**DUR1,2 Urea amidolyase, Saccharomyces cerevisiae**

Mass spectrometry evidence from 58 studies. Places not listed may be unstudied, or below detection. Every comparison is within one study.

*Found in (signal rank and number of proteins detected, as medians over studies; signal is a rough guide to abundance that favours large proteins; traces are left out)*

cultured cells; rank 910 of 3400 (52 studies, middle half 510 to 1500)
meiotic cells; rank 1700 of 2600 (1 study)

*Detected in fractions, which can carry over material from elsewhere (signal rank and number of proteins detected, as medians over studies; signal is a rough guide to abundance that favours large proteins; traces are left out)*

cultured cells, chromatin; rank 850 of 4600 (1 study)
cultured cells, soluble fraction; rank 750 of 2700 (1 study)
cultured cells, cytosol; rank 740 of 2600 (1 study)

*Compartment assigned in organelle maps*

cytosol; yeast cells

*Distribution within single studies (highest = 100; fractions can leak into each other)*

fractions of cultured cells: whole 100, carbonate-washed membranes 44, ER membranes, Rtn1 immunoisolation 39, crude membranes 34
fractions of cultured cells: 30 kDa filter retentate 100, 50 kDa filter retentate 43, 100 kDa filter retentate 21
fractions of cultured cells: cytosol 100, 3,000 g pellet 9, 6,000 g pellet 8, 12,000 g pellet 8, down to 24,000 g pellet 4

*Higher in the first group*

wild-type Saccharomyces cerevisiae cells grown in SCD medium; rpn4 deletion vs wild type, both untreated: 1.6-fold (n=4)
soluble fraction of Saccharomyces cerevisiae cultures; 37 °C for 30 min then recovery at 25 °C vs 25 °C: 3.8-fold (n=3)
soluble fraction of Saccharomyces cerevisiae cultures; 42 °C for 30 min then recovery at 25 °C vs 25 °C: 4.8-fold (n=3)
Saccharomyces cerevisiae chemostat cultures at dilution rate 0.2 per hour; nitrogen limitation (C/N 30) vs carbon limitation: 6.4-fold (n=2)
Saccharomyces cerevisiae chemostat cultures at dilution rate 0.2 per hour; nitrogen limitation (C/N 50) vs carbon limitation: 9.1-fold (n=2)
Saccharomyces cerevisiae chemostat cultures at dilution rate 0.2 per hour; nitrogen limitation (C/N 115) vs carbon limitation: 10-fold (n=2)
BY4741 yeast cells; NatA catalytic subunit (naa10) knockout vs wild type, both in synthetic complete medium at 30 °C: 3.1-fold (n=4)
BY4741 yeast cells; NatA knockout vs wild type, both grown on glycerol: 4.2-fold (n=3)
Saccharomyces cerevisiae cells grown in synthetic complete glucose medium; ups1Δ vs wild type: 2.2-fold (n=4)
Saccharomyces cerevisiae cells; 30 min recovery vs YPE growth, wild type: 2.7-fold (n=3)
Saccharomyces cerevisiae cells; 2 h recovery vs YPE growth, wild type: 2.5-fold (n=3)
W303 Saccharomyces cerevisiae cells synchronized in G1 with alpha factor and released; nocodazole mitotic arrest (90 min) vs early S-phase (30 min) after release from G1: 1.3-fold (n=3)
whole-cell homogenate of Saccharomyces cerevisiae (strain SSY122) cells grown in SCD medium; 2 ug/ml tunicamycin (3 h) vs untreated: 1.6-fold (n=3)

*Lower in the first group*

whole-cell extract of alpha-factor G1-arrested Saccharomyces cerevisiae cells; Zeocin vs untreated, in arp8 deletion cells: 1.3-fold (n=3)
Saccharomyces cerevisiae BY4741 yeast cells; spe1 deletion vs wild type, both under 6 h nitrogen starvation: 1.6-fold (n=4)
Saccharomyces cerevisiae BY4741 yeast cells; GC7 vs no GC7, both in spe1 deletion under 6 h nitrogen starvation: 1.6-fold (n=4)
exponentially growing Saccharomyces cerevisiae W303 cells in YEPD medium at 25 °C; ubc4 deletion vs wild type: 1.6-fold (n=3)
whole-cell lysates of W303 yeast expressing V5-Pdr3; Su9 presequence-Mge1 vs native Mge1, both under PSD1 overexpression stress: 1.6-fold (n=3)
whole cells of Saccharomyces cerevisiae strain BY4741; oleate vs glucose as carbon source: 2.2-fold (n=4)

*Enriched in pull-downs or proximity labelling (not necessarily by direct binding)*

pull-downs from Saccharomyces cerevisiae cell lysates; microcystin-LR beads (rapamycin-treated cells) vs empty beads: 2-fold (n=3)

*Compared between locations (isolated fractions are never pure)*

Saccharomyces cerevisiae cells expressing Elo3 bait grown in SCD complete medium; Elo3-isolated ER membranes vs whole cell lysate: 1.7-fold lower (n=3)
Saccharomyces cerevisiae cells expressing Rtn1 bait grown in SCD complete medium; Rtn1-isolated ER membranes vs whole cell lysate: 1.7-fold lower (n=3)

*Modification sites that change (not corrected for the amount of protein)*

S261 phosphorylation (P32528): Saccharomyces cerevisiae cells grown in synthetic dextrose complete medium; rapamycin for 1 h vs untreated, in npr1 deletion cells: 3.4-fold higher (n=3)
S803 phosphorylation (P32528): Saccharomyces cerevisiae cells grown in synthetic dextrose complete medium; rapamycin for 1 h vs untreated, in npr1 deletion cells: 1.7-fold higher (n=3)